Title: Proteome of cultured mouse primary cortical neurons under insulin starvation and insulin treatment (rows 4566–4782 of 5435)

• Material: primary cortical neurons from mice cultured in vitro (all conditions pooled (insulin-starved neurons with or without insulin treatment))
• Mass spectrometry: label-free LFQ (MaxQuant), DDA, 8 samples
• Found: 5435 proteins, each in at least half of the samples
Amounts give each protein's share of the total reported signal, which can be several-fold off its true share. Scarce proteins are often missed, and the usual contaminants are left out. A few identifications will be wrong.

Adarb1 (Double-stranded RNA-specific editase 1): 7.3 ppm; Oxsm (3-oxoacyl-[acyl-carrier-protein] synthase, mitochondrial): 7.3 ppm; Rela (Transcription factor p65): 7.3 ppm; Fam131b (Protein FAM131B): 7.2 ppm; Galnt17 (Polypeptide N-acetylgalactosaminyltransferase 17): 7.2 ppm; Fam168a (Protein FAM168A): 7.2 ppm; Stk11 (Serine/threonine-protein kinase STK11): 7.2 ppm; Cbl (E3 ubiquitin-protein ligase CBL): 7.2 ppm; Pnkd (Probable thioesterase PNKD): 7.2 ppm; Slc27a3 (Long-chain fatty acid transport protein 3): 7.2 ppm; Armcx1 (Armadillo repeat-containing X-linked protein 1): 7.2 ppm; Dgkz (Diacylglycerol kinase zeta): 7.2 ppm; Slc11a2 (Natural resistance-associated macrophage protein 2): 7.2 ppm; Lpcat3 (Lysophospholipid acyltransferase 5): 7.2 ppm; Anks1a (Ankyrin repeat and SAM domain-containing protein 1A): 7.2 ppm; Noc4l (Nucleolar complex protein 4 homolog): 7.2 ppm; Dnttip2 (Deoxynucleotidyltransferase terminal-interacting protein 2): 7.2 ppm; Serpine2 (Glia-derived nexin): 7.2 ppm; Coq8b (Atypical kinase COQ8B, mitochondrial): 7.2 ppm; Gamt (Guanidinoacetate N-methyltransferase): 7.2 ppm; Brd7 (Bromodomain-containing protein 7): 7.2 ppm.
Crtc1 (CREB-regulated transcription coactivator 1): 7.2 ppm; Yes1 (Tyrosine-protein kinase Yes): 7.2 ppm; Rbm27 (RNA-binding protein 27): 7.2 ppm; 1700025G04Rik (Uncharacterized protein C1orf21 homolog): 7.2 ppm; Sh2d3c (SH2 domain-containing protein 3C): 7.2 ppm; Qsox2 (Sulfhydryl oxidase 2): 7.1 ppm; Tle3 (Transducin-like enhancer protein 3): 7.1 ppm; Dnajb4 (DnaJ homolog subfamily B member 4): 7.1 ppm; Cog4 (Conserved oligomeric Golgi complex subunit 4): 7.1 ppm; Ccdc92 (Coiled-coil domain-containing protein 92): 7.1 ppm; Wwp2 (NEDD4-like E3 ubiquitin-protein ligase WWP2): 7.1 ppm; Mettl9 (Protein-L-histidine N-pros-methyltransferase): 7.1 ppm; Commd1 (COMM domain-containing protein 1): 7.1 ppm; Tmem205 (Transmembrane protein 205): 7.1 ppm; Lrrc49 (Leucine-rich repeat-containing protein 49): 7.1 ppm; Sema4a (Semaphorin-4A): 7.1 ppm; Angel2 (Protein angel homolog 2): 7.1 ppm; Vash1 (Tubulinyl-Tyr carboxypeptidase 1): 7.1 ppm; 2310061I04Rik (RIKEN cDNA 2310061I04 gene): 7.1 ppm; Crot (Peroxisomal carnitine O-octanoyltransferase): 7 ppm; Snx17 (Sorting nexin-17): 7 ppm.
Iah1 (Isoamyl acetate-hydrolyzing esterase 1 homolog): 7 ppm; Kctd5 (BTB/POZ domain-containing protein KCTD5): 7 ppm; Eef1akmt1 (EEF1A lysine methyltransferase 1): 7 ppm; Nol11 (Nucleolar protein 11): 7 ppm; Trir (Telomerase RNA component interacting RNase): 7 ppm; Cog6 (Conserved oligomeric Golgi complex subunit 6): 7 ppm; Kcnd3 (A-type voltage-gated potassium channel KCND3): 7 ppm; Osbpl1a (Oxysterol-binding protein-related protein 1): 7 ppm; Ercc2 (General transcription and DNA repair factor IIH helicase subunit XPD): 7 ppm; Q9D9H8 (Mitochondrial protein C2orf69 homolog): 7 ppm; Atp11c (Phospholipid-transporting ATPase 11C): 7 ppm; Synj2bp (Synaptojanin-2-binding protein): 7 ppm; Acvr1 (Activin receptor type-1): 7 ppm; Cog3 (Conserved oligomeric Golgi complex subunit 3): 7 ppm; Ppil4 (Peptidyl-prolyl cis-trans isomerase-like 4): 7 ppm; Tcp11l1 (T-complex protein 11-like protein 1): 7 ppm; Csnk1g2 (Casein kinase I isoform gamma-2): 7 ppm; Mbnl2/Mbnl1 (Muscleblind-like protein 2): 7 ppm; Ano10 (Anoctamin-10): 7 ppm; Pex1 (Peroxisomal ATPase PEX1): 6.9 ppm; Wwox (WW domain-containing oxidoreductase): 6.9 ppm.
Slc7a6 (Y+L amino acid transporter 2): 6.9 ppm; Etnk1 (Ethanolamine kinase 1): 6.9 ppm; Rtn4r (Reticulon-4 receptor): 6.9 ppm; Fgfr1 (Fibroblast growth factor receptor 1): 6.9 ppm; Stn1 (CST complex subunit STN1): 6.9 ppm; Slco3a1 (Solute carrier organic anion transporter family member 3A1): 6.9 ppm; Sap30bp (SAP30-binding protein): 6.9 ppm; Ppan (Suppressor of SWI4 1 homolog): 6.9 ppm; Gpkow (G-patch domain and KOW motifs-containing protein): 6.9 ppm; Cpne8 (Copine-8): 6.9 ppm; Gtf2f2 (General transcription factor IIF subunit 2): 6.9 ppm; Nop9 (Nucleolar protein 9): 6.9 ppm; Pcif1 (mRNA (2'-O-methyladenosine-N(6)-)-methyltransferase): 6.9 ppm; Grhpr (Glyoxylate reductase/hydroxypyruvate reductase): 6.9 ppm; Tpgs1 (Tubulin polyglutamylase complex subunit 1): 6.9 ppm; Exosc6 (Exosome complex component MTR3): 6.9 ppm; Ncaph (Condensin complex subunit 2): 6.9 ppm; Dnajc16 (DnaJ homolog subfamily C member 16): 6.9 ppm; Hdac5 (Histone deacetylase 5): 6.9 ppm; Lrrc73 (Leucine-rich repeat-containing protein 73): 6.8 ppm; Tsr1 (Pre-rRNA-processing protein TSR1 homolog): 6.8 ppm.
Ascc2 (Activating signal cointegrator 1 complex subunit 2): 6.8 ppm; Dock4 (Dedicator of cytokinesis protein 4): 6.8 ppm; Enc1 (Ectoderm-neural cortex protein 1): 6.8 ppm; Ints9 (Integrator complex subunit 9): 6.8 ppm; Trmt61a (tRNA (adenine(58)-N(1))-methyltransferase catalytic subunit TRMT61A): 6.8 ppm; Akt2 (RAC-beta serine/threonine-protein kinase): 6.8 ppm; Cdc27 (Cell division cycle protein 27 homolog): 6.8 ppm; Dpp10 (Inactive dipeptidyl peptidase 10): 6.8 ppm; Lrp8 (Low-density lipoprotein receptor-related protein 8): 6.8 ppm; Cemip2 (Cell surface hyaluronidase): 6.8 ppm; Vps37c (Vacuolar protein sorting-associated protein 37C): 6.8 ppm; Tmem231 (Transmembrane protein 231): 6.8 ppm; Tprkb (EKC/KEOPS complex subunit Tprkb): 6.8 ppm; Nme4 (Nucleoside diphosphate kinase, mitochondrial): 6.8 ppm; Ddx24 (ATP-dependent RNA helicase DDX24): 6.8 ppm; Slc25a29 (Mitochondrial basic amino acids transporter): 6.8 ppm; Kbtbd11 (Kelch repeat and BTB domain-containing protein 11): 6.8 ppm; Nop14 (Nucleolar protein 14): 6.8 ppm; Mtss2 (Protein MTSS 2): 6.8 ppm; Brd8 (Bromodomain-containing protein 8): 6.8 ppm; Strada (STE20-related kinase adapter protein alpha): 6.8 ppm.
Ralgps1 (Ras-specific guanine nucleotide-releasing factor RalGPS1): 6.8 ppm; Lage3 (EKC/KEOPS complex subunit Lage3): 6.8 ppm; Oxr1 (Oxidation resistance protein 1): 6.8 ppm; Neto2 (Neuropilin and tolloid-like protein 2): 6.7 ppm; Maea (E3 ubiquitin-protein transferase MAEA): 6.7 ppm; Rab3gap1 (Rab3 GTPase-activating protein catalytic subunit): 6.7 ppm; Ptdss2 (Phosphatidylserine synthase 2): 6.7 ppm; Wars2 (Tryptophan--tRNA ligase, mitochondrial): 6.7 ppm; Cbll1 (E3 ubiquitin-protein ligase Hakai): 6.7 ppm; Tmed1 (Transmembrane emp24 domain-containing protein 1): 6.7 ppm; Hdac4 (Histone deacetylase 4): 6.7 ppm; Pou3f2 (POU domain, class 3, transcription factor 2): 6.7 ppm; Acap3 (Arf-GAP with coiled-coil, ANK repeat and PH domain-containing protein): 6.7 ppm; Mios (GATOR2 complex protein MIOS): 6.7 ppm; Qrich1 (Transcriptional regulator QRICH1): 6.7 ppm; Gne (Bifunctional UDP-N-acetylglucosamine 2-epimerase/N-acetylmannosamine kinase): 6.7 ppm; Pde4dip (Myomegalin): 6.7 ppm; Gabra5 (Gamma-aminobutyric acid receptor subunit alpha-5): 6.7 ppm; Bcar1 (Breast cancer anti-estrogen resistance protein 1): 6.7 ppm; Arhgdib (Rho GDP-dissociation inhibitor 2): 6.7 ppm; Sbf2 (Myotubularin-related protein 13): 6.7 ppm.
Cux1 (Protein CASP): 6.7 ppm; Lix1l (LIX1-like protein): 6.7 ppm; Fgd4 (FYVE, RhoGEF and PH domain-containing protein 4): 6.7 ppm; Vwa8 (von Willebrand factor A domain-containing protein 8): 6.6 ppm; Znf346 (Zinc finger protein 346): 6.6 ppm; Micu1 (Calcium uptake protein 1, mitochondrial): 6.6 ppm; Dpcd (Protein DPCD): 6.6 ppm; Adamts3 (ADAM metallopeptidase with thrombospondin type 1 motif 3): 6.6 ppm; Ttll1 (Polyglutamylase complex subunit TTLL1): 6.6 ppm; Rcor2 (REST corepressor 2): 6.6 ppm; Msto1 (Protein misato homolog 1): 6.6 ppm; Fzd3 (Frizzled-3): 6.6 ppm; Slu7 (Pre-mRNA-splicing factor SLU7): 6.6 ppm; Nfyc (Nuclear transcription factor Y subunit gamma): 6.6 ppm; Yeats4 (YEATS domain-containing protein 4): 6.6 ppm; Polr1d (DNA-directed RNA polymerases I and III subunit RPAC2): 6.6 ppm; Frmd5 (FERM domain-containing protein 5): 6.6 ppm; Psme3ip1 (PSME3-interacting protein): 6.6 ppm; Gab2 (GRB2-associated-binding protein 2): 6.6 ppm; Large1 (Xylosyl- and glucuronyltransferase LARGE1): 6.6 ppm; Adgrb1 (Adhesion G protein-coupled receptor B1): 6.6 ppm.
Kcnma1 (Calcium-activated potassium channel subunit alpha-1): 6.6 ppm; Borcs6 (BLOC-1-related complex subunit 6): 6.6 ppm; Txnrd3 (Thioredoxin reductase 3): 6.5 ppm; Pcsk2 (Neuroendocrine convertase 2): 6.5 ppm; Tbc1d17 (TBC1 domain family member 17): 6.5 ppm; Ears2 (Nondiscriminating glutamyl-tRNA synthetase EARS2, mitochondrial): 6.5 ppm; Mfn1 (Mitofusin-1): 6.5 ppm; Rps19bp1 (Active regulator of SIRT1): 6.5 ppm; Utp6 (U3 small nucleolar RNA-associated protein 6 homolog): 6.5 ppm; Ccm2 (Cerebral cavernous malformations protein 2 homolog): 6.5 ppm; Nkap (NF-kappa-B-activating protein): 6.5 ppm; Pacsin2 (Protein kinase C and casein kinase substrate in neurons protein 2): 6.5 ppm; Pex13 (Peroxisomal membrane protein PEX13): 6.5 ppm; Rnf20 (E3 ubiquitin-protein ligase BRE1A): 6.5 ppm; Ralbp1 (RalA-binding protein 1): 6.5 ppm; Washc2 (WASH complex subunit 2): 6.5 ppm; Traf6 (TNF receptor-associated factor 6): 6.5 ppm; Arfgap3 (ADP-ribosylation factor GTPase-activating protein 3): 6.5 ppm; Myl12a (Myosin, light chain 12A, regulatory, non-sarcomeric): 6.5 ppm; Arl5a (ADP-ribosylation factor-like protein 5A): 6.5 ppm; Spire1 (Protein spire homolog 1): 6.5 ppm.
Mdga2 (MAM domain-containing glycosylphosphatidylinositol anchor protein 2): 6.5 ppm; Kbtbd2 (Kelch repeat and BTB domain-containing protein 2): 6.5 ppm; Atp8a2 (Phospholipid-transporting ATPase IB): 6.5 ppm; Nfxl1 (Nuclear transcription factor, X-box binding-like 1): 6.5 ppm; Mars2 (Methionine--tRNA ligase, mitochondrial): 6.5 ppm; Dlg1 (Disks large homolog 1): 6.5 ppm; Usp19 (Ubiquitin carboxyl-terminal hydrolase 19): 6.5 ppm; Gtf2f1 (General transcription factor IIF subunit 1): 6.5 ppm; Plekhm2 (Pleckstrin homology domain-containing family M member 2): 6.4 ppm; Qrsl1 (Glutamyl-tRNA(Gln) amidotransferase subunit A, mitochondrial): 6.4 ppm; Cntnap3 (Contactin associated protein-like 3): 6.4 ppm; Lrfn4 (Leucine-rich repeat and fibronectin type-III domain-containing protein 4): 6.4 ppm; Tbc1d10a (TBC1 domain family member 10A): 6.4 ppm; Tbc1d16 (TBC1 domain family, member 16): 6.4 ppm; Tbck (TBC domain-containing protein kinase-like protein): 6.4 ppm; Tarbp2 (RISC-loading complex subunit TARBP2): 6.4 ppm; Dmwd (Dystrophia myotonica WD repeat-containing protein): 6.4 ppm; Pcm1 (Pericentriolar material 1 protein): 6.4 ppm; Prmt7 (Protein arginine N-methyltransferase 7): 6.4 ppm; Dchs1 (Protocadherin-16): 6.4 ppm; Gtf2e2 (General transcription factor IIE subunit 2): 6.4 ppm.
Lyplal1 (Lysophospholipase-like protein 1): 6.4 ppm; Itm2c (Integral membrane protein 2C): 6.4 ppm; Txlna (Alpha-taxilin): 6.4 ppm; Nmd3 (60S ribosomal export protein NMD3): 6.4 ppm; Rcl1 (RNA 3'-terminal phosphate cyclase-like protein): 6.3 ppm; Saraf (Store-operated calcium entry-associated regulatory factor): 6.3 ppm; Naga (Alpha-N-acetylgalactosaminidase): 6.3 ppm; Unc45a (Protein unc-45 homolog A): 6.3 ppm; Dvl3 (Segment polarity protein dishevelled homolog DVL-3): 6.3 ppm; Nol8 (Nucleolar protein 8): 6.3 ppm; Fbxo22 (F-box only protein 22): 6.3 ppm; Rcan3 (Calcipressin-3): 6.3 ppm; Pptc7 (Protein phosphatase PTC7 homolog): 6.3 ppm; Zfp62 (Zinc finger protein 62): 6.3 ppm; Eed (Polycomb protein EED): 6.3 ppm; Morc2a (ATPase MORC2A): 6.3 ppm; Eloa (Elongin-A): 6.3 ppm; Mki67 (Proliferation marker protein Ki-67): 6.3 ppm; Trim9 (E3 ubiquitin-protein ligase TRIM9): 6.3 ppm; Dhx8 (ATP-dependent RNA helicase DHX8): 6.3 ppm; Polr1c (DNA-directed RNA polymerases I and III subunit RPAC1): 6.3 ppm.
Gale (UDP-glucose 4-epimerase): 6.3 ppm; Alg3 (Dol-P-Man:Man(5)GlcNAc(2)-PP-Dol alpha-1,3-mannosyltransferase): 6.3 ppm; Ints8 (Integrator complex subunit 8): 6.3 ppm; Arrb2 (Beta-arrestin-2): 6.3 ppm; Tspyl4 (Testis-specific Y-encoded-like protein 4): 6.2 ppm; Polr2i (DNA-directed RNA polymerase II subunit RPB9): 6.2 ppm; Mief1 (Mitochondrial dynamics protein MID51): 6.2 ppm.